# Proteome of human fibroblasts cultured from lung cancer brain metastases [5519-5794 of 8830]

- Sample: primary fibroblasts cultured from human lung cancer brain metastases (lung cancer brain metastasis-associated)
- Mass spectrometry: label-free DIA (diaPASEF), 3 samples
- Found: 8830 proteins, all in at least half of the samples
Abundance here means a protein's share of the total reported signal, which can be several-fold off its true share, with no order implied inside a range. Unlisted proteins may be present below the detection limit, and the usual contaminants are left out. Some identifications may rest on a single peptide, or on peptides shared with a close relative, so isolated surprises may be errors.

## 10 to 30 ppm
- Protein AATF (AATF) [Q9NY61]
- Probable inactive 1-aminocyclopropane-1-carboxylate synthase-like protein 2 (ACCSL) [Q4AC99]
- Activin receptor type-1 (ACVR1) [Q04771]
- ADP-ribosylhydrolase ARH1 (ADPRH) [P54922]
- Cytosolic carboxypeptidase 3 (AGBL3) [Q8NEM8]
- Agrin (AGRN) [O00468]
- LIM domain-containing protein ajuba (AJUBA) [Q96IF1]
- Anaphase-promoting complex subunit 15 (ANAPC15) [P60006]
- Anaphase-promoting complex subunit 5 (ANAPC5) [Q9UJX4]
- AP-4 complex subunit epsilon-1 (AP4E1) [Q9UPM8]
- DNA dC->dU-editing enzyme APOBEC-3G (APOBEC3G) [Q9HC16]
- RNA helicase aquarius (AQR) [O60306]
- ADP-ribosylation factor 1 (ARF1) [P84077]
- AT-rich interactive domain-containing protein 2 (ARID2) [Q68CP9]
- Protein ARK2N (ARK2N) [Q96B23]
- Arsenite methyltransferase (AS3MT) [Q9HBK9]
- ASNSD1 upstream open reading frame protein (ASDURF) [L0R819]
- ATPase family AAA domain-containing protein 3B (ATAD3B) [Q5T9A4]
- Autophagy-related protein 2 homolog A (ATG2A) [Q2TAZ0]
- BAR/IMD domain-containing adapter protein 2 (BAIAP2) [Q9UQB8]
- Baculoviral IAP repeat-containing protein 2 (BIRC2) [Q13490]
- Biogenesis of lysosome-related organelles complex 1 subunit 3 (BLOC1S3) [Q6QNY0]
- Bridge-like lipid transfer protein family member 2 (BLTP2) [Q14667]
- Bromodomain-containing protein 3 (BRD3) [Q15059]
- Bromodomain-containing protein 8 (BRD8) [Q9H0E9]
- Protein bassoon (BSN) [Q9UPA5]
- Caspase recruitment domain-containing protein 6 (CARD6) [Q9BX69]
- Coiled-coil domain-containing protein 3 (CCDC3) [Q9BQI4]
- Coiled-coil domain-containing protein 86 (CCDC86) [Q9H6F5]
- Cyclin-H (CCNH) [P51946]
- Lymphocyte function-associated antigen 3 (CD58) [P19256]
- Codanin-1 (CDAN1) [Q8IWY9]
- CUGBP Elav-like family member 1 (CELF1) [Q92879]
- Centrosomal protein of 97 kDa (CEP97) [Q8IW35]
- Cocaine esterase (CES2) [O00748]
- Cilia- and flagella-associated protein 410 (CFAP410) [O43822]
- Small ribosomal subunit protein mS37 (CHCHD1) [Q96BP2]
- Rab proteins geranylgeranyltransferase component A 1 (CHM) [P24386]
- Chondroitin sulfate glucuronyltransferase (CHPF2) [Q9P2E5]
- Cytosolic iron-sulfur assembly component 2A (CIAO2A) [Q9H5X1]
- Metal transporter CNNM3 (CNNM3) [Q8NE01]
- CCR4-NOT transcription complex subunit 8 (CNOT8) [Q9UFF9]
- Cytochrome c oxidase assembly factor 6 homolog (COA6) [Q5JTJ3]
- Cytochrome c oxidase assembly factor 7 (COA7) [Q96BR5]
- Collagen alpha-1(XIII) chain (COL13A1) [Q5TAT6]
- Coordinator of PRMT5 and differentiation stimulator (COPRS) [Q9NQ92]
- Cellular retinoic acid-binding protein 2 (CRABP2) [P29373]
- Protein disulfide isomerase CRELD2 (CRELD2) [Q6UXH1]
- CREB-regulated transcription coactivator 2 (CRTC2) [Q53ET0]
- Cleavage stimulation factor subunit 1 (CSTF1) [Q05048]
- Cardiotrophin-1 (CTF1) [Q16619]
- Dipeptidyl peptidase 1 (CTSC) [P53634]
- Spliceosome-associated protein CWC15 homolog (CWC15) [Q9P013]
- Stromal cell-derived factor 1 (CXCL12) [P48061]
- Disabled homolog 2-interacting protein (DAB2IP) [Q5VWQ8]
- DDB1- and CUL4-associated factor 6 (DCAF6) [Q58WW2]
- mRNA-decapping enzyme 1A (DCP1A) [Q9NPI6]
- mRNA-decapping enzyme 1B (DCP1B) [Q8IZD4]
- DET1- and DDB1-associated protein 1 (DDA1) [Q9BW61]
- ATP-dependent RNA helicase DDX51 (DDX51) [Q8N8A6]
- DENN domain-containing protein 5A (DENND5A) [Q6IQ26]
- Dihydroorotate dehydrogenase (quinone), mitochondrial (DHODH) [Q02127]
- Endoribonuclease Dicer (DICER1) [Q9UPY3]
- DIS3-like exonuclease 2 (DIS3L2) [Q8IYB7]
- DnaJ homolog subfamily B member 14 (DNAJB14) [Q8TBM8]
- DnaJ homolog subfamily C member 21 (DNAJC21) [Q5F1R6]
- DnaJ homolog subfamily C member 9 (DNAJC9) [Q8WXX5]
- Diphthine methyl ester synthase (DPH5) [Q9H2P9]
- Dipeptidyl peptidase 8 (DPP8) [Q6V1X1]
- EGF-containing fibulin-like extracellular matrix protein 1 (EFEMP1) [Q12805]
- Eukaryotic translation initiation factor 4E transporter (EIF4ENIF1) [Q9NRA8]
- EMILIN-1 (EMILIN1) [Q9Y6C2]
- E1A-binding protein p400 (EP400) [Q96L91]
- Exosome complex component RRP42 (EXOSC7) [Q15024]
- Phenylalanine--tRNA ligase, mitochondrial (FARS2) [O95363]
- F-box only protein 3 (FBXO3) [Q9UK99]
- F-box only protein 9 (FBXO9) [Q9UK97]
- F-BAR and double SH3 domains protein 1 (FCHSD1) [Q86WN1]
- Tyrosine-protein kinase Fer (FER) [P16591]
- Ferry endosomal RAB5 effector complex subunit 3 (FERRY3) [Q9NQ89]
- FGGY carbohydrate kinase domain-containing protein (FGGY) [Q96C11]
- Bis(5'-adenosyl)-triphosphatase (FHIT) [P49789]
- Frataxin, mitochondrial (FXN) [Q16595]
- GA-binding protein alpha chain (GABPA) [Q06546]
- Polypeptide N-acetylgalactosaminyltransferase 4 (GALNT4) [Q8N4A0]
- Gigaxonin (GAN) [Q9H2C0]
- Golgi-associated kinase 1B (GASK1B) [Q6UWH4]
- 2-amino-3-ketobutyrate coenzyme A ligase, mitochondrial (GCAT) [O75600]
- Ganglioside-induced differentiation-associated protein 1 (GDAP1) [Q8TB36]
- Glycosyltransferase 8 domain-containing protein 2 (GLT8D2) [Q9H1C3]
- Glucocorticoid modulatory element-binding protein 2 (GMEB2) [Q9UKD1]
- G-protein coupled receptor-associated sorting protein 2 (GPRASP2) [Q96D09]
- General transcription factor 3C polypeptide 2 (GTF3C2) [Q8WUA4]
- Biotin--protein ligase (HLCS) [P50747]
- (3R)-3-hydroxyacyl-CoA dehydrogenase (HSD17B8) [Q92506]
- Heat shock protein beta-7 (HSPB7) [Q9UBY9]
- Inhibitor of Bruton tyrosine kinase (IBTK) [Q9P2D0]
- Interferon-induced helicase C domain-containing protein 1 (IFIH1) [Q9BYX4]
- Interferon-related developmental regulator 1 (IFRD1) [O00458]
- Insulin-like growth factor 2 (IGF2) [P01344]
- U3 small nucleolar ribonucleoprotein protein IMP4 (IMP4) [Q96G21]
- Inositol polyphosphate-5-phosphatase A (INPP5A) [Q14642]
- Integrator complex subunit 14 (INTS14) [Q96SY0]
- Integrator complex subunit 5 (INTS5) [Q6P9B9]
- Dynein regulatory complex protein 10 (IQCD) [Q96DY2]
- Insulin receptor substrate 2 (IRS2) [Q9Y4H2]
- Iron-sulfur cluster assembly 2 homolog, mitochondrial (ISCA2) [Q86U28]
- Integrin alpha-6 (ITGA6) [P23229]
- Histone acetyltransferase KAT2A (KAT2A) [Q92830]
- Katanin p60 ATPase-containing subunit A-like 1 (KATNAL1) [Q9BW62]
- Kelch-like ECH-associated protein 1 (KEAP1) [Q14145]
- Kelch-like protein 13 (KLHL13) [Q9P2N7]
- Kinetochore-associated protein 1 (KNTC1) [P50748]
- Protein KTI12 homolog (KTI12) [Q96EK9]
- Leptin receptor gene-related protein (LEPROT) [O15243]
- LIM domain-containing protein 1 (LIMD1) [Q9UGP4]
- Protein LLP homolog (LLPH) [Q9BRT6]
- Protein LTV1 homolog (LTV1) [Q96GA3]
- Leucine zipper putative tumor suppressor 1 (LZTS1) [Q9Y250]
- Transcription factor MafK (MAFK) [O60675]
- Muscleblind-like protein 2 (MBNL2) [Q5VZF2]
- Mini-chromosome maintenance complex-binding protein (MCMBP) [Q9BTE3]
- MyoD family inhibitor domain-containing protein (MDFIC) [Q9P1T7]
- Mediator of RNA polymerase II transcription subunit 1 (MED1) [Q15648]
- Mediator of RNA polymerase II transcription subunit 20 (MED20) [Q9H944]
- Mediator of RNA polymerase II transcription subunit 23 (MED23) [Q9ULK4]
- Mediator of RNA polymerase II transcription subunit 27 (MED27) [Q6P2C8]
- Protein N-lysine methyltransferase METTL21A (METTL21A) [Q8WXB1]
- Calcium uptake protein 2, mitochondrial (MICU2) [Q8IYU8]
- Microphthalmia-associated transcription factor (MITF) [O75030]
- Myeloid leukemia factor 2 (MLF2) [Q15773]
- DNA mismatch repair protein Mlh1 (MLH1) [P40692]
- Protein AF1q (MLLT11) [Q13015]
- Methylmalonic aciduria type A protein, mitochondrial (MMAA) [Q8IVH4]
- Mitochondrial pyruvate carrier 1 (MPC1) [Q9Y5U8]
- rRNA methyltransferase 3, mitochondrial (MRM3) [Q9HC36]
- Large ribosomal subunit protein mL52 (MRPL52) [Q86TS9]
- Small ribosomal subunit protein bS18m (MRPS18C) [Q9Y3D5]
- Small ribosomal subunit protein mS33 (MRPS33) [Q9Y291]
- Methionine-R-sulfoxide reductase B2, mitochondrial (MSRB2) [Q9Y3D2]
- Microtubule cross-linking factor 1 (MTCL1) [Q9Y4B5]
- Myotubularin-related protein 12 (MTMR12) [Q9C0I1]
- N-alpha-acetyltransferase 40 (NAA40) [Q86UY6]
- Inactive N-acetylated-alpha-linked acidic dipeptidase-like protein 2 (NAALADL2) [Q58DX5]
- Nuclear receptor coactivator 1 (NCOA1) [Q15788]
- Nuclear receptor corepressor 2 (NCOR2) [Q9Y618]
- Nebulette (NEBL) [O76041]
- Nucleolus and neural progenitor protein (NEPRO) [Q6NW34]
- Nuclear factor 1 C-type (NFIC) [P08651]
- NF-kappa-B inhibitor epsilon (NFKBIE) [O00221]
- NHS-like protein 1 (NHSL1) [Q5SYE7]
- Nucleolar protein 3 (NOL3) [O60936]
- GATOR1 complex protein NPRL3 (NPRL3) [Q12980]
- Protein FAN (NSMAF) [Q92636]
- 5-cytosine rRNA methyltransferase NSUN4 (NSUN4) [Q96CB9]
- Iron-sulfur cluster transfer protein NUBPL (NUBPL) [Q8TB37]
- Origin recognition complex subunit 5 (ORC5) [O43913]
- OTU domain-containing protein 7A (OTUD7A) [Q8TE49]
- 3-oxoacyl-[acyl-carrier-protein] synthase, mitochondrial (OXSM) [Q9NWU1]
- Serine/threonine-protein kinase PAK 1 (PAK1) [Q13153]
- Probable proline--tRNA ligase, mitochondrial (PARS2) [Q7L3T8]
- Procollagen C-endopeptidase enhancer 1 (PCOLCE) [Q15113]
- Phosducin-like protein (PDCL) [Q13371]
- GPI-N-acetylgalactosamine transferase PGAP4 (PGAP4) [Q9BRR3]
- Phosphatidylinositol 4-kinase beta (PI4KB) [Q9UBF8]
- Phosphoinositide-3-kinase-interacting protein 1 (PIK3IP1) [Q96FE7]
- Phospholipase D2 (PLD2) [O14939]
- Pleckstrin homology domain-containing family A member 8 (PLEKHA8) [Q96JA3]
- Pleckstrin homology domain-containing family H member 1 (PLEKHH1) [Q9ULM0]
- Paraneoplastic antigen Ma1 (PNMA1) [Q8ND90]
- RNA-binding protein PNO1 (PNO1) [Q9NRX1]
- DNA-directed RNA polymerase I subunit RPA34 (POLR1G) [O15446]
- Protein O-linked-mannose beta-1,2-N-acetylglucosaminyltransferase 1 (POMGNT1) [Q8WZA1]
- Ribonuclease P protein subunit p20 (POP7) [O75817]
- Liprin-alpha-4 (PPFIA4) [O75335]
- Protein phosphatase 1 regulatory subunit 3D (PPP1R3D) [O95685]
- Serine/threonine-protein kinase D2 (PRKD2) [Q9BZL6]
- Serine/threonine-protein kinase D3 (PRKD3) [O94806]
- Protein arginine N-methyltransferase 3 (PRMT3) [O60678]
- Mitochondrial ribonuclease P catalytic subunit (PRORP) [O15091]
- Phosphoribosyltransferase domain-containing protein 1 (PRTFDC1) [Q9NRG1]
- Protein prenyltransferase alpha subunit repeat-containing protein 1 (PTAR1) [Q7Z6K3]
- Prostaglandin E2 receptor EP4 subtype (PTGER4) [P35408]
- Protein tyrosine phosphatase type IVA 1 (PTP4A1) [Q93096]
- Tyrosine-protein phosphatase non-receptor type 2 (PTPN2) [P17706]
- Tyrosine-protein phosphatase non-receptor type 21 (PTPN21) [Q16825]
- Peptidyl-tRNA hydrolase (PTRH1) [Q86Y79]
- Ras-related protein Rab-43 (RAB43) [Q86YS6]
- E3 ubiquitin-protein ligase RBBP6 (RBBP6) [Q7Z6E9]
- Probable RNA-binding protein 19 (RBM19) [Q9Y4C8]
- RNA-binding protein 34 (RBM34) [P42696]
- DNA-binding protein REPIN1 (REPIN1) [Q9BWE0]
- DNA-binding protein RFX5 (RFX5) [P48382]
- Regulator of cell cycle RGCC (RGCC) [Q9H4X1]
- Ral guanine nucleotide dissociation stimulator-like 1 (RGL1) [Q9NZL6]
- Rapamycin-insensitive companion of mTOR (RICTOR) [Q6R327]
- RING finger protein 141 (RNF141) [Q8WVD5]
- E3 ubiquitin-protein ligase RNF185 (RNF185) [Q96GF1]
- Protein rogdi homolog (ROGDI) [Q9GZN7]
- Ribose-5-phosphate isomerase (RPIA) [P49247]
- Runt-related transcription factor 1 (RUNX1) [Q01196]
- Scavenger receptor class F member 2 (SCARF2) [Q96GP6]
- Protein SCO1 homolog, mitochondrial (SCO1) [O75880]
- Succinate dehydrogenase assembly factor 2, mitochondrial (SDHAF2) [Q9NX18]
- SEC14-like protein 1 (SEC14L1) [Q92503]
- Selenoprotein S (SELENOS) [Q9BQE4]
- Histone-lysine N-methyltransferase SETMAR (SETMAR) [Q53H47]
- Protein Shroom2 (SHROOM2) [Q13796]
- Solute carrier family 2, facilitated glucose transporter member 10 (SLC2A10) [O95528]
- Proton-coupled zinc antiporter SLC30A5 (SLC30A5) [Q8TAD4]
- Adenosine 3'-phospho 5'-phosphosulfate transporter 2 (SLC35B3) [Q9H1N7]
- Neutral amino acid transporter 9 (SLC38A9) [Q8NBW4]
- Zinc transporter ZIP13 (SLC39A13) [Q96H72]
- Sodium-dependent multivitamin transporter (SLC5A6) [Q9Y289]
- Y+L amino acid transporter 2 (SLC7A6) [Q92536]
- SWI/SNF-related matrix-associated actin-dependent regulator of chromatin subfamily D member 2 (SMARCD2) [Q92925]
- Structural maintenance of chromosomes protein 4 (SMC4) [Q9NTJ3]
- Sorting nexin-15 (SNX15) [Q9NRS6]
- VPS10 domain-containing receptor SorCS2 (SORCS2) [Q96PQ0]
- Son of sevenless homolog 2 (SOS2) [Q07890]
- SPRY domain-containing protein 3 (SPRYD3) [Q8NCJ5]
- Spectrin beta chain, erythrocytic (SPTB) [P11277]
- Helicase SRCAP (SRCAP) [Q6ZRS2]
- Protein phosphatase Slingshot homolog 1 (SSH1) [Q8WYL5]
- Cohesin subunit SA-1 (STAG1) [Q8WVM7]
- Double-stranded RNA-binding protein Staufen homolog 2 (STAU2) [Q9NUL3]
- Serine/threonine-protein kinase STK11 (STK11) [Q15831]
- Serine/threonine-protein kinase 26 (STK26) [Q9P289]
- Stomatin-like protein 1 (STOML1) [Q9UBI4]
- STE20-related kinase adapter protein alpha (STRADA) [Q7RTN6]
- Sushi domain-containing protein 5 (SUSD5) [O60279]
- Sushi domain-containing protein 6 (SUSD6) [Q92537]
- Synapse differentiation-inducing gene protein 1 (SYNDIG1) [Q9H7V2]
- Synergin gamma (SYNRG) [Q9UMZ2]
- KICSTOR complex protein SZT2 (SZT2) [Q5T011]
- TRAF family member-associated NF-kappa-B activator (TANK) [Q92844]
- TBC1 domain family member 22B (TBC1D22B) [Q9NU19]
- TBC1 domain family member 4 (TBC1D4) [O60343]
- Tectonic-3 (TCTN3) [Q6NUS6]
- Tectonin beta-propeller repeat-containing protein 1 (TECPR1) [Q7Z6L1]
- Transcription elongation factor, mitochondrial (TEFM) [Q96QE5]
- Testis-expressed protein 2 (TEX2) [Q8IWB9]
- Dimethyladenosine transferase 1, mitochondrial (TFB1M) [Q8WVM0]
- TGF-beta receptor type-1 (TGFBR1) [P36897]
- Mitochondrial import inner membrane translocase subunit Tim10 B (TIMM10B) [Q9Y5J6]
- Mitochondrial import inner membrane translocase subunit Tim21 (TIMM21) [Q9BVV7]
- Transmembrane protein 168 (TMEM168) [Q9H0V1]
- Transmembrane protein 200A (TMEM200A) [Q86VY9]
- Thymosin beta-10 (TMSB10) [P63313]
- Thiol S-methyltransferase TMT1B (TMT1B) [Q6UX53]
- TOX high mobility group box family member 4 (TOX4) [O94842]
- E3 ubiquitin-protein ligase TRIM47 (TRIM47) [Q96LD4]
- Transformation/transcription domain-associated protein (TRRAP) [Q9Y4A5]
- Tetraspanin-14 (TSPAN14) [Q8NG11]
- Testis-specific Y-encoded-like protein 1 (TSPYL1) [Q9H0U9]
- Pre-rRNA-processing protein TSR2 homolog (TSR2) [Q969E8]
- Tetratricopeptide repeat protein 19, mitochondrial (TTC19) [Q6DKK2]
- Transcription termination factor 2 (TTF2) [Q9UNY4]
- Tumor suppressor candidate 2 (TUSC2) [O75896]
- Ubiquitin-protein ligase E3B (UBE3B) [Q7Z3V4]
- Uridine-cytidine kinase-like 1 (UCKL1) [Q9NWZ5]
- UDP-glucuronosyltransferase 3A2 (UGT3A2) [Q3SY77]
- Uracil-DNA glycosylase (UNG) [P13051]
- Ubiquitin carboxyl-terminal hydrolase 35 (USP35) [Q9P2H5]
- U3 small nucleolar RNA-associated protein 6 homolog (UTP6) [Q9NYH9]
- Vang-like protein 1 (VANGL1) [Q8TAA9]
- Protein virilizer homolog (VIRMA) [Q69YN4]
- Tryptophan--tRNA ligase, mitochondrial (WARS2) [Q9UGM6]
- WD repeat-containing protein 54 (WDR54) [Q9H977]
- WD repeat-containing protein 74 (WDR74) [Q6RFH5]
- ATPase WRNIP1 (WRNIP1) [Q96S55]
- E3 ubiquitin-protein ligase XIAP (XIAP) [P98170]
- Protein YAE1 homolog (YAE1) [Q9NRH1]
- Protein YIPF4 (YIPF4) [Q9BSR8]
- Zinc finger and BTB domain-containing protein 20 (ZBTB20) [Q9HC78]
- mRNA decay activator protein ZFP36L2 (ZFP36L2) [P47974]